Renalase (PA4657) in Pseudomonas aeruginosa

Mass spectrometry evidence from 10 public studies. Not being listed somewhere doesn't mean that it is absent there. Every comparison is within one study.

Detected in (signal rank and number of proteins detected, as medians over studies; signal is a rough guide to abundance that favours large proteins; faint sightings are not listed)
• cultured cells — rank 1200 of 3100 (8 studies, middle half 980 to 1800)
• cultured cells (Pseudomonas aeruginosa with Pseudomonas phage WCHPA-P1) — rank 1900 of 3400 (1 study)
• cultured cells (Pseudomonas aeruginosa with Pseudomonas phage phiKZ) — rank 1800 of 3000 (2 studies, 1500 to 2100)

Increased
• oxaborole-resistant mutant 5 vs wild type [Pseudomonas aeruginosa cultured in LB medium to early stationary phase]: 1.6x (n=4)

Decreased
• piperacillin (4 h) vs untreated 4 h control [Pseudomonas aeruginosa clinical isolate LESB58 grown in cation-adjusted Mueller-Hinton broth]: 1.5x (n=4)